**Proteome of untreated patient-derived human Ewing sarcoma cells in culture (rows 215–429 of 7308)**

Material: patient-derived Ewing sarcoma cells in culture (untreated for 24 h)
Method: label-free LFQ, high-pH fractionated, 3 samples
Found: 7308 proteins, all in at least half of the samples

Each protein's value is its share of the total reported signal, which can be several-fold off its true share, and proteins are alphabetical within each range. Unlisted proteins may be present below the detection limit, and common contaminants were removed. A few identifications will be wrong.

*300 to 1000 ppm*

| gene | accession | description |
| --- | --- | --- |
| ACO2 | Q99798 | Aconitate hydratase, mitochondrial |
| ACTG1 | P63261 | Actin, cytoplasmic 2 |
| ACTN1 | P12814 | Alpha-actinin-1 |
| ANXA5 | P08758 | Annexin A5 |
| ANXA6 | P08133 | Annexin A6 |
| AP2B1 | P63010 | AP-2 complex subunit beta |
| APCDD1 | Q8J025 | Protein APCDD1 |
| APEX1 | P27695 | DNA repair nuclease/redox regulator APEX1 |
| APP | P05067 | Amyloid-beta precursor protein |
| ASS1 | P00966 | Argininosuccinate synthase |
| ATIC | P31939 | Bifunctional purine biosynthesis protein ATIC |
| ATP2A2 | P16615 | Sarcoplasmic/endoplasmic reticulum calcium ATPase 2 |
| ATP5PB | P24539 | ATP synthase peripheral stalk subunit b, mitochondrial |
| ATP6V1A | P38606 | V-type proton ATPase catalytic subunit A |
| CACYBP | Q9HB71 | Calcyclin-binding protein |
| CAD | P27708 | Multifunctional protein CAD |
| CALM3/CALM2/CALM1 | P0DP25 | Calmodulin-3 |
| CAPRIN1 | Q14444 | Caprin-1 |
| CAPZB | B1AK87 | F-actin-capping protein subunit beta |
| CCAR2 | Q8N163 | Cell cycle and apoptosis regulator protein 2 |
| CDC42 | P60953 | Cell division control protein 42 homolog |
| CHD4 | Q14839 | Chromodomain-helicase-DNA-binding protein 4 |
| CKAP4 | Q07065 | Cytoskeleton-associated protein 4 |
| CLIC1 | O00299 | Chloride intracellular channel protein 1 |
| CLIC4 | Q9Y696 | Chloride intracellular channel protein 4 |
| CNDP2 | Q96KP4 | Cytosolic non-specific dipeptidase |
| COPA | P53621 | Coatomer subunit alpha |
| COPB2 | P35606 | Coatomer subunit beta' |
| CORO1C | Q9ULV4 | Coronin-1C |
| CRABP1 | P29762 | Cellular retinoic acid-binding protein 1 |
| CSDE1 | O75534 | Cold shock domain-containing protein E1 |
| CSRP1 | P21291 | Cysteine and glycine-rich protein 1 |
| CTNNA1 | P35221 | Catenin alpha-1 |
| CTNNB1 | P35222 | Catenin beta-1 |
| CTPS1 | P17812 | CTP synthase 1 |
| CTSD | P07339 | Cathepsin D |
| DARS1 | P14868 | Aspartate--tRNA ligase, cytoplasmic |
| DCTN1 | E7EX90 | Dynactin subunit 1 |
| DDB1 | Q16531 | DNA damage-binding protein 1 |
| DDX1 | Q92499 | ATP-dependent RNA helicase DDX1 |
| DDX3X | O00571 | ATP-dependent RNA helicase DDX3X |
| DHX15 | O43143 | ATP-dependent RNA helicase DHX15 |
| DNM1L | O00429 | Dynamin-1-like protein |
| DYNLL1 | P63167 | Dynein light chain 1, cytoplasmic |
| EEF1B2 | P24534 | Elongation factor 1-beta |
| EIF3A | Q14152 | Eukaryotic translation initiation factor 3 subunit A |
| EIF4A3 | P38919 | Eukaryotic initiation factor 4A-III |
| EIF4B | P23588 | Eukaryotic translation initiation factor 4B |
| EIF4G1 | E7EUU4 | Eukaryotic translation initiation factor 4 gamma 1 |
| ELAVL1 | Q15717 | ELAV-like protein 1 |
| ENO2 | P09104 | Gamma-enolase |
| EPB41 | P11171 | Protein 4.1 |
| ESYT1 | Q9BSJ8 | Extended synaptotagmin-1 |
| FABP6 | P51161 | Gastrotropin |
| FBL | P22087 | rRNA 2'-O-methyltransferase fibrillarin |
| FCGRT | P55899 | IgG receptor FcRn large subunit p51 |
| FUBP1 | Q96AE4 | Far upstream element-binding protein 1 |
| FUS | P35637 | RNA-binding protein FUS |
| G3BP1 | Q13283 | Ras GTPase-activating protein-binding protein 1 |
| G3BP2 | Q9UN86 | Ras GTPase-activating protein-binding protein 2 |
| GARS1 | P41250 | Glycine--tRNA ligase |
| GART | P22102 | Trifunctional purine biosynthetic protein adenosine-3 |
| GDI2 | P50395 | Rab GDP dissociation inhibitor beta |
| GLO1 | Q04760 | Lactoylglutathione lyase |
| H1-5 | P16401 | Histone H1.5 |
| HADHA | P40939 | Trifunctional enzyme subunit alpha, mitochondrial |
| HDAC1 | Q13547 | Histone deacetylase 1 |
| HDLBP | Q00341 | Vigilin |
| HINT1 | P49773 | Adenosine 5'-monophosphoramidase HINT1 |
| HMGB1 | P09429 | High mobility group protein B1 |
| HMGB2 | P26583 | High mobility group protein B2 |
| HNRNPAB | Q99729 | Heterogeneous nuclear ribonucleoprotein A/B |
| HSD17B4 | P51659 | Peroxisomal multifunctional enzyme type 2 |
| HSPA1B/HSPA1A | P0DMV9 | Heat shock 70 kDa protein 1B |
| HSPA6 | P17066 | Heat shock 70 kDa protein 6 |
| HSPB1 | P04792 | Heat shock protein beta-1 |
| HSPE1 | P61604 | 10 kDa heat shock protein, mitochondrial |
| HSPH1 | Q92598 | Heat shock protein 105 kDa |
| HUWE1 | Q7Z6Z7 | E3 ubiquitin-protein ligase HUWE1 |
| IARS1 | P41252 | Isoleucine--tRNA ligase, cytoplasmic |
| IDH1 | O75874 | Isocitrate dehydrogenase [NADP] cytoplasmic |
| IGF2R | P11717 | Cation-independent mannose-6-phosphate receptor |
| ILF2 | Q12905 | Interleukin enhancer-binding factor 2 |
| IPO7 | O95373 | Importin-7 |
| JAK1 | P23458 | Tyrosine-protein kinase JAK1 |
| KARS1 | Q15046 | Lysine--tRNA ligase |
| KDSR | Q06136 | 3-ketodihydrosphingosine reductase |
| KHDRBS1 | Q07666 | KH domain-containing, RNA-binding, signal transduction-associated protein 1 |
| KTN1 | Q86UP2 | Kinectin |
| LARS1 | Q9P2J5 | Leucine--tRNA ligase, cytoplasmic |
| LMNB2 | Q03252 | Lamin-B2 |
| MAP4 | E7EVA0 | Microtubule-associated protein |
| MAPT | A0A0G2JQJ7 | Microtubule-associated protein |
| MARCKSL1 | P49006 | MARCKS-related protein |
| MARS1 | P56192 | Methionine--tRNA ligase, cytoplasmic |
| MCM2 | P49736 | DNA replication licensing factor MCM2 |
| MCM4 | P33991 | DNA replication licensing factor MCM4 |
| MCM5 | P33992 | DNA replication licensing factor MCM5 |
| MCM6 | Q14566 | DNA replication licensing factor MCM6 |
| MCM7 | P33993 | DNA replication licensing factor MCM7 |
| MFGE8 | Q08431 | Lactadherin |
| MTHFD1 | P11586 | C-1-tetrahydrofolate synthase, cytoplasmic |
| MYL6 | P60660 | Myosin light polypeptide 6 |
| NACA | Q13765 | Nascent polypeptide-associated complex subunit alpha |
| NNT | Q13423 | NAD(P) transhydrogenase, mitochondrial |
| NR0B1 | P51843 | Nuclear receptor subfamily 0 group B member 1 |
| NSF | P46459 | Vesicle-fusing ATPase |
| OLA1 | Q9NTK5 | Obg-like ATPase 1 |
| PAICS | P22234 | Bifunctional phosphoribosylaminoimidazole carboxylase/phosphoribosylaminoimidazole succinocarboxamide synthetase |
| PCNA | P12004 | Proliferating cell nuclear antigen |
| PFKM | P08237 | ATP-dependent 6-phosphofructokinase, muscle type |
| PFKP | Q01813 | ATP-dependent 6-phosphofructokinase, platelet type |
| PGM1 | P36871 | Phosphoglucomutase-1 |
| PHB2 | Q99623 | Prohibitin-2 |
| PHGDH | O43175 | D-3-phosphoglycerate dehydrogenase |
| PLD3 | Q8IV08 | 5'-3' exonuclease PLD3 |
| PPP1CB | P62140 | Serine/threonine-protein phosphatase PP1-beta catalytic subunit |
| PPP1R12A | O14974 | Protein phosphatase 1 regulatory subunit 12A |
| PPP2CA | P67775 | Serine/threonine-protein phosphatase 2A catalytic subunit alpha isoform |
| PRDX6 | P30041 | Peroxiredoxin-6 |
| PRPF19 | Q9UMS4 | Pre-mRNA-processing factor 19 |
| PRPF8 | Q6P2Q9 | Pre-mRNA-processing-splicing factor 8 |
| PSMA6 | P60900 | Proteasome subunit alpha type-6 |
| PSMB5 | P28074 | Proteasome subunit beta type-5 |
| PSMD1 | Q99460 | 26S proteasome non-ATPase regulatory subunit 1 |
| PSMD11 | O00231 | 26S proteasome non-ATPase regulatory subunit 11 |
| PSMD2 | Q13200 | 26S proteasome non-ATPase regulatory subunit 2 |
| PSME2 | Q9UL46 | Proteasome activator complex subunit 2 |
| PTGES3 | Q15185 | Prostaglandin E synthase 3 |
| PTMA | P06454 | Prothymosin alpha |
| RAB1B | Q9H0U4 | Ras-related protein Rab-1B |
| RAB7A | P51149 | Ras-related protein Rab-7a |
| RAD23B | P54727 | UV excision repair protein RAD23 homolog B |
| RANBP1 | P43487 | Ran-specific GTPase-activating protein |
| RAP1B/RAP1BL | P61224 | Ras-related protein Rap-1b |
| RBM3 | P98179 | RNA-binding protein 3 |
| RCC2 | Q9P258 | Protein RCC2 |
| RDX | P35241 | Radixin |
| RECQL | P46063 | ATP-dependent DNA helicase Q1 |
| RHOA | P61586 | Transforming protein RhoA |
| RIF1 | Q5UIP0 | Telomere-associated protein RIF1 |
| RNH1 | P13489 | Ribonuclease inhibitor |
| RPL11 | P62913 | Large ribosomal subunit protein uL5 |
| RPL15 | P61313 | Large ribosomal subunit protein eL15 |
| RPL18A | Q02543 | Large ribosomal subunit protein eL20 |
| RPL32 | P62910 | Large ribosomal subunit protein eL32 |
| RPL5 | P46777 | Large ribosomal subunit protein uL18 |
| RPL6 | Q02878 | Large ribosomal subunit protein eL6 |
| RPL7 | P18124 | Large ribosomal subunit protein uL30 |
| RPL7A | P62424 | Large ribosomal subunit protein eL8 |
| RPL8 | P62917 | Large ribosomal subunit protein uL2 |
| RPN1 | P04843 | Dolichyl-diphosphooligosaccharide--protein glycosyltransferase subunit 1 |
| RPS11 | P62280 | Small ribosomal subunit protein uS17 |
| RPS13 | P62277 | Small ribosomal subunit protein uS15 |
| RPS16 | P62249 | Small ribosomal subunit protein uS9 |
| RPS18 | P62269 | Small ribosomal subunit protein uS13 |
| RPS2 | P15880 | Small ribosomal subunit protein uS5 |
| RPS5 | P46782 | Small ribosomal subunit protein uS7 |
| RPS6 | P62753 | Small ribosomal subunit protein eS6 |
| RPS8 | P62241 | Small ribosomal subunit protein eS8 |
| RPS9 | P46781 | Small ribosomal subunit protein uS4 |
| RUVBL1 | Q9Y265 | RuvB-like 1 |
| RUVBL2 | Q9Y230 | RuvB-like 2 |
| SAFB | Q15424 | Scaffold attachment factor B1 |
| SELENBP1 | Q13228 | Methanethiol oxidase |
| SEPTIN11 | Q9NVA2 | Septin-11 |
| SEPTIN2 | Q15019 | Septin-2 |
| SERBP1 | Q8NC51 | SERPINE1 mRNA-binding protein 1 |
| SERPINH1 | P50454 | Serpin H1 |
| SF3A1 | Q15459 | Splicing factor 3A subunit 1 |
| SF3B1 | O75533 | Splicing factor 3B subunit 1 |
| SF3B3 | Q15393 | Splicing factor 3B subunit 3 |
| SHMT2 | P34897 | Serine hydroxymethyltransferase, mitochondrial |
| SLC3A2 | P08195 | Amino acid transporter heavy chain SLC3A2 |
| SND1 | Q7KZF4 | Staphylococcal nuclease domain-containing protein 1 |
| SNRNP200 | O75643 | U5 small nuclear ribonucleoprotein 200 kDa helicase |
| SPTBN1 | Q01082 | Spectrin beta chain, non-erythrocytic 1 |
| SRP9 | P49458 | Signal recognition particle 9 kDa protein |
| SRSF1 | Q07955 | Serine/arginine-rich splicing factor 1 |
| SRSF3 | P84103 | Serine/arginine-rich splicing factor 3 |
| SSB | P05455 | Lupus La protein |
| STRAP | Q9Y3F4 | Serine-threonine kinase receptor-associated protein |
| SUMO2 | P61956 | Small ubiquitin-related modifier 2 |
| SUPT16H | Q9Y5B9 | FACT complex subunit SPT16 |
| SYNCRIP | O60506 | Heterogeneous nuclear ribonucleoprotein Q |
| TAGLN2 | P37802 | Transgelin-2 |
| TALDO1 | P37837 | Transaldolase |
| TARDBP | Q13148 | TAR DNA-binding protein 43 |
| TBCA | O75347 | Tubulin-specific chaperone A |
| TKT | P29401 | Transketolase |
| TLN2 | Q9Y4G6 | Talin-2 |
| TMEM59 | Q9BXS4 | Transmembrane protein 59 |
| TMEM63A | O94886 | Mechanosensitive cation channel TMEM63A |
| TMPO | P42166 | Lamina-associated polypeptide 2, isoform alpha |
| TNC | P24821 | Tenascin |
| TPM4 | P67936 | Tropomyosin alpha-4 chain |
| TPR | P12270 | Nucleoprotein TPR |
| TPT1 | P13693 | Translationally-controlled tumor protein |
| TUBB3 | Q13509 | Tubulin beta-3 chain |
| TUBB6 | Q9BUF5 | Tubulin beta-6 chain |
| TXNRD1 | Q16881 | Thioredoxin reductase 1, cytoplasmic |
| U2AF2 | P26368 | Splicing factor U2AF 65 kDa subunit |
| UAP1 | Q16222 | UDP-N-acetylhexosamine pyrophosphorylase |
| UBE2N/UBE2NL | P61088 | Ubiquitin-conjugating enzyme E2 N |
| UBR4 | Q5T4S7 | E3 ubiquitin-protein ligase UBR4 |
| UCHL1 | P09936 | Ubiquitin carboxyl-terminal hydrolase isozyme L1 |
| UQCRC2 | P22695 | Cytochrome b-c1 complex subunit 2, mitochondrial |
| USP14 | P54578 | Ubiquitin carboxyl-terminal hydrolase 14 |
| VAPA | Q9P0L0 | Vesicle-associated membrane protein-associated protein A |
| VDAC2 | P45880 | Non-selective voltage-gated ion channel VDAC2 |
| WARS1 | P23381 | Tryptophan--tRNA ligase, cytoplasmic |
| WDR1 | O75083 | WD repeat-containing protein 1 |
| XPO1 | O14980 | Exportin-1 |
| YES1 | P07947 | Tyrosine-protein kinase Yes |
| YWHAH | Q04917 | 14-3-3 protein eta |